SPIC-GFP interaction partners in mouse E14 embryonic stem cells grown in 2i/LIF: GFP pull-down from nuclear extract

SPIC is an ETS-family transcription factor that is switched on when mouse embryonic stem cells are moved into ground-state conditions with GSK3 and MEK inhibitors plus LIF (2iL). Here, E14 cells carrying a bacterial artificial chromosome that expresses SPIC fused to GFP under its own regulatory elements were grown in 2iL for three days. GFP-binding beads were used to pull SPIC-GFP out of nuclear extracts, with ethidium bromide added to break DNA-bridged contacts. Untagged wild-type cells treated the same way serve as the background control, so proteins enriched in the tagged pull-down are candidate SPIC partners.

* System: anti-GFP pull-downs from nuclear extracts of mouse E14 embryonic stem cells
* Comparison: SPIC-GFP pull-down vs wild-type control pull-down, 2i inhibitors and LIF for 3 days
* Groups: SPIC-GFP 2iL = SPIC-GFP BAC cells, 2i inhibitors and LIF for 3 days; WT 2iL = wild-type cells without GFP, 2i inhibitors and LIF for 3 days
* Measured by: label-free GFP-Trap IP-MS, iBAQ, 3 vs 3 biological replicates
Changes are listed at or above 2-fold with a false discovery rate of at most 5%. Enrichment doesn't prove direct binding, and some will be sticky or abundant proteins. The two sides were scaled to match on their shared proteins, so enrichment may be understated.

Of 540 proteins compared, 55 were enriched.

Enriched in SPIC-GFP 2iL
* Spic [Q6P3D7]	520-fold, 3/3 agree, q=1e-06
* Pelp1 [Q9DBD5]	65-fold, 3/3 agree, q=5e-05
* Senp3 [Q9EP97]	64-fold, 3/3 agree, q=0.0007
* Tex10 [Q3URQ0]	20-fold, 3/3 agree, q=0.005
* Las1l [A2BE28]	17-fold, 3/3 agree, q=0.0006
* Mdn1 [A2ANY6]	16-fold, 3/3 agree, q=0.008
* Znf609 [Q8BZ47]	14-fold, 3/3 agree, q=0.0007
* Nr0b1 [Q61066]	13-fold, 3/3 agree, q=0.003
* Nol9 [Q3TZX8]	11-fold, 3/3 agree, q=0.0006
* Brca2 [P97929]	9-fold, 3/3 agree, q=0.0007
* Arid1a [A2BH40]	8.3-fold, 3/3 agree, q=0.001
* Nolc1 [E9Q5C9]	8.3-fold, 3/3 agree, q=0.005
* Nacc1 [Q7TSZ8]	8.1-fold, 3/3 agree, q=0.008
* Znf281 [Q99LI5]	7.9-fold, 3/3 agree, q=0.01
* Akap8 [Q9DBR0]	7.8-fold, 3/3 agree, q=0.01
* Thoc2 [B1AZI6]	7.4-fold, 3/3 agree, q=0.04
* Zc3h18 [Q0P678]	6.8-fold, 3/3 agree, q=0.0008
* Nanog [Q80Z64]	6-fold, 3/3 agree, q=0.001
* Dnajb6 [O54946]	6-fold, 3/3 agree, q=0.009
* Ilf3 [Q9Z1X4]	5.4-fold, 3/3 agree, q=0.02
* Smarcc1/Smarcc2 [P97496]	4.9-fold, 3/3 agree, q=0.005
* Son [Q9QX47]	4.8-fold, 3/3 agree, q=0.005
* Setx [A2AKX3]	4.7-fold, 3/3 agree, q=0.04
* Cpsf1 [Q9EPU4]	4.1-fold, 3/3 agree, q=0.02
* Rbm7 [Q9CQT2]	4-fold, 3/3 agree, q=0.01
* Nup214 [Q80U93]	4-fold, 3/3 agree, q=0.005
* Alyref/Alyref2 [O08583]	3.7-fold, 3/3 agree, q=0.03
* Fip1l1 [Q9D824]	3.7-fold, 3/3 agree, q=0.005
* Ahdc1 [Q6PAL7]	3.6-fold, 3/3 agree, q=0.006
* Hspa8 [P63017]	3.4-fold, 3/3 agree, q=0.01
* Mtrex [Q9CZU3]	3.4-fold, 3/3 agree, q=0.02
* Znf655 [Q9CZP3]	3.4-fold, 3/3 agree, q=0.005
* Zfp600 [A2A7V0]	3.4-fold, 3/3 agree, q=0.02
* Hnrnpu [Q8VEK3]	3.2-fold, 3/3 agree, q=0.02
* Nvl [Q9DBY8]	3.1-fold, 3/3 agree, q=0.01
* Cdc5l [Q6A068]	3.1-fold, 3/3 agree, q=0.03
* Gnl3l [Q6PGG6]	3.1-fold, 3/3 agree, q=0.01
* Zfr [O88532]	3.1-fold, 3/3 agree, q=0.01
* Hnrnpc [Q9Z204]	3-fold, 3/3 agree, q=0.006
* Dnaja2 [Q9QYJ0]	2.9-fold, 3/3 agree, q=0.01
* Dnaja1 [P63037]	2.7-fold, 3/3 agree, q=0.02
* Matr3 [Q8K310]	2.6-fold, 3/3 agree, q=0.02
* Sf1 [Q64213]	2.6-fold, 3/3 agree, q=0.04
* Tet2 [Q4JK59]	2.5-fold, 3/3 agree, q=0.02
* Coil [Q5SU73]	2.5-fold, 3/3 agree, q=0.04
* Znf106 [O88466]	2.4-fold, 3/3 agree, q=0.04
* Rbm10 [Q99KG3]	2.4-fold, 3/3 agree, q=0.03
* Smarca4 [Q3TKT4]	2.4-fold, 3/3 agree, q=0.02
* Hnrnpm [Q9D0E1]	2.3-fold, 3/3 agree, q=0.02
* U2surp [Q6NV83]	2.2-fold, 3/3 agree, q=0.02
* Smarce1 [O54941]	2.2-fold, 3/3 agree, q=0.03
* Myef2 [Q8C854]	2.1-fold, 3/3 agree, q=0.03
* Fyttd1 [Q91Z49]	2-fold, 3/3 agree, q=0.04
* Zfp1007 [D3Z5L4]	2-fold, 3/3 agree, q=0.04

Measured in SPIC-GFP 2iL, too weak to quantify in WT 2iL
* Wdr18 [Q4VBE8]	3/3 replicates

Besides SPIC itself, the most enriched proteins include PELP1, SENP3, TEX10, LAS1L and MDN1, which together with NOL9 and WDR18 are components of the PELP1-containing rixosome/5FMC machinery involved in ribosome biogenesis and SUMO-dependent chromatin regulation. Pluripotency-network transcription factors also co-purify, including NANOG, NR0B1 (DAX1), ZNF281, NACC1 and ZNF609. Values reflect enrichment over an untagged control rather than cellular abundance, and the chaperones DNAJB6 and DNAJA1 may bind the overexpressed fusion protein rather than native SPIC.